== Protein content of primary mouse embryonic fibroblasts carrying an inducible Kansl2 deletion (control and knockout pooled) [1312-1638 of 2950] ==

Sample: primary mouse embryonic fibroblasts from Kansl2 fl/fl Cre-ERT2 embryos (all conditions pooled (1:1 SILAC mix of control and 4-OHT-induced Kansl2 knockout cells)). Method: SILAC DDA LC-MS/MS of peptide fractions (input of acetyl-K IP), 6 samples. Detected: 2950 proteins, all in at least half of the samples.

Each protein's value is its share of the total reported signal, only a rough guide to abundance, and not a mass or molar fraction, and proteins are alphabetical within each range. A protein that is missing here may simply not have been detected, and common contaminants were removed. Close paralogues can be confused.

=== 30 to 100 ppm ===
- Abcd3
- Abce1
- Acad8
- Actl6a
- Adrm1
- Ahcyl1
- Ahsa1
- Anp32a/Anp32c
- Antxr1
- Anxa11
- Arln
- Arxes2/Arxes1
- Atp6v1d
- Atxn10
- Bag3
- Bcat2
- C1qbp
- Cad
- Capn6
- Cast
- Cbr1
- Ccdc47
- Cd109
- Chd4
- Clptm1
- Cnpy4
- Colec12
- Comt
- Cpsf6
- Cryab
- Ctbp1
- Cybc1
- Cyc1
- Dcxr
- Ddah2
- Ddx23
- Dglucy
- Dhcr24
- Dhcr7
- Dhrs4
- Dkc1
- Dnm1l
- Dpm1
- Eef1e1
- Eif3m
- Eif4e
- Emc1
- Eps15l1
- F2r
- F3
- Fech
- Fkbp7
- Fzd7
- Gart
- Gcn1
- Glo1
- Glod4
- Gmfb
- Gps1
- H2-D1/H2-L
- Hacd3
- Hccs
- Hibch
- Hmgn1
- Hmox2
- Icam1
- Ifitm2
- Il1rn
- Iqgap2
- Ist1
- Jup
- Kdsr
- Kgd4
- Kpna2
- Kpna3
- Lamtor4
- Lbr
- Letm1
- Lgals3
- Lgals9
- Lin7c
- Lpcat3
- Lxn
- M6pr
- Magt1
- Man2b2
- Map7d1
- Mbnl2
- Me2
- Mix23
- Mtarc2
- Mxra7
- Myef2
- Nans
- Nckap1
- Ncln
- Ncstn
- Ndufa12
- Ndufa9
- Ndufb10
- Ndufb3
- Ndufb9
- Ndufs2
- Ndufs4
- Nploc4
- Ociad1
- Ola1
- Osmr
- Ostf1
- P2rx4
- P3h4
- Pabpn1
- Pacsin2
- Pak2
- Pappa
- Pfdn5
- Pfkl
- Pfn2
- Pgls
- Piezo1
- Pip4p1
- Pitpna
- Plin3
- Plscr3
- Plxna1
- Pofut2
- Poglut1
- Ppp1r18
- Ppp2r2a
- Ppp3r1
- Prkaca
- Prrc1
- Psmd5
- Pspc1
- Ptbp3
- Ptms
- Ptx3
- Pura
- Purb
- Rab23
- Rab32
- Rab34
- Rab35
- Ralb
- Rap1gds1
- Rbm39
- Rbm8a
- Rbx1
- Rgn
- Rheb
- Rnps1
- Rraga/Rragb
- S100a13
- Safb
- Sdc4
- Sdf2
- Sec23ip
- Sec24c
- Sec61g
- Serpinb1a
- Sgcd
- Slc1a4
- Slc25a20
- Slc38a2
- Slc6a6
- Smarca5
- Smc3
- Snrpa1
- Son
- Sorbs1
- Srrm1
- Srsf9
- Stam
- Stxbp1
- Sun2
- Supt16h
- Tax1bp3
- Tcirg1
- Tcof1
- Tecr
- Tenm3
- Tex264
- Timm8a1
- Timm8b
- Tmem120a
- Tmem167a
- Tnks1bp1
- Tollip
- Tomm40
- Tpt1
- Tsn
- Ttll12
- Tuba1a/Tuba3a
- Tubb1
- Txndc17
- Uba2
- Ube2i
- Ube2l3
- Ufl1
- Ufm1
- Usp14
- Yipf5
- Ythdf3
- Zfpl1
- Znf207

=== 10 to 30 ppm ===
- Acaca
- Acp2
- Ada
- Agps
- Alg5
- Ap3m1
- Ap3s1
- Apeh
- Api5
- Apool
- Arf6
- Arfip1
- Arpp19
- Arsb
- Atg3
- Atox1
- Atxn2
- Ccar1
- Ccn4
- Cdk4
- Chordc1
- Clpp
- Comtd1
- Cops6
- Coq9
- Cox7c
- Cpne1
- Cpox
- Crk
- Cyb5b
- Dhx15
- Dnajc1
- Dnajc25
- Dnajc5
- Dpm3
- Eif3k
- Eif4g2
- Ethe1
- Fam177a1
- Fkbp11
- Fkbp3
- Fubp3
- Gabarapl2
- Get3
- Gpx1
- Hgsnat
- Hmgcl
- Hs2st1
- Igsf10
- Krtcap2
- Lipa
- Lnpk
- Lrp1b
- Lsm8
- Luc7l3
- Mbnl1
- Micos13
- Mospd2
- Ndufa2
- Ndufab1
- Ndufb11
- Ndufb5
- Nfu1
- Nipsnap2
- Nolc1
- Nudcd2
- Nudt21
- Nup107
- Nup155
- Nup35
- Opa1
- Parn
- Parp3
- Pcdhgc3
- Plgrkt
- Pon2
- Pon3
- Prkar2a
- Prpf40a
- Psip1
- Psme1
- Ptrh2
- Pvr
- Qki
- Rab11fip5
- Rab22a
- Ranbp3
- Rap1a
- Rbm17
- Rcc1
- Rcc2
- Rock2
- Rpl29
- Scd2/Scd3/Scd1
- Scrn1
- Septin5
- Sh3gl1
- Slc30a7
- Slc39a7
- Smu1
- Snx4
- Src
- Stmn1
- Sumo1
- Taf15
- Tfrc
- Timm44
- Timm50
- Tmed4
- Tmed5
- Tmem214
- Tsc22d2
- Tuba4a
- Ube2j1
- Uqcrq
- Vamp7
- Vnn1
- Vps26b
- Xpo1
- Yipf3
- Ykt6
- Zdbf2